== B0BNC9 – Quinone oxidoreductase-like protein 2, Rattus norvegicus ==

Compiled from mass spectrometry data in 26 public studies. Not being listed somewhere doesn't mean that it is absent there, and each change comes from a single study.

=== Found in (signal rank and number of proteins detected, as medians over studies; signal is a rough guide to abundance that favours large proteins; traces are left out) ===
- kidney — rank 820 of 4000 (6 studies, 590 to 1800)
- kidney tubules — rank 1100 of 5900 (1 study)
- NR8383 cells — rank 1100 of 3700 (2 studies, 860 to 1300)
- glomerulus — rank 1600 of 6200 (1 study)
- NR8383 macrophages — rank 800 of 1300 (1 study)
- heart left ventricle — rank 1400 of 3400 (3 studies, 1200 to 1800)
- liver — rank 1400 of 2900 (8 studies, middle half 1300 to 1600)
- primary hepatocytes — rank 1200 of 2200 (1 study)
- heart — rank 1800 of 4400 (7 studies, 630 to 3000)
- cultured neuronal cells — rank 3800 of 6300 (1 study)

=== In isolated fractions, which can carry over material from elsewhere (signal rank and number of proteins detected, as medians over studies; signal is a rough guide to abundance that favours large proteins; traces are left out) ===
- juxtamedullary renal cortex, depleted of abundant proteins — rank 220 of 1500 (1 study)
- outer renal cortex, depleted of abundant proteins — rank 220 of 1500 (1 study)

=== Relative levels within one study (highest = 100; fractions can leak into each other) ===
- kidney 100, heart 56, liver 45, skeletal muscle 18, down to testis 5
- kidney 100, skeletal muscle 25, testis 9, lung 4

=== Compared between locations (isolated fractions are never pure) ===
- Rattus norvegicus | kidney vs liver | 2.4× higher (n=3)
- Rattus norvegicus | tubules vs glomeruli, after ex vivo perifusion | 2.1× higher (n=3)
- Rattus norvegicus | lung vs kidney | 25× lower (n=4)
- Rattus norvegicus | skeletal muscle vs heart | 2.3× lower (n=8, technical repeats)
- Rattus norvegicus | leg muscle vs kidney | 3.7× lower (n=4)
- Rattus norvegicus | testis vs liver, both fresh frozen | 1.9× lower (n=4)
- Rattus norvegicus | testis vs kidney | 10× lower (n=4)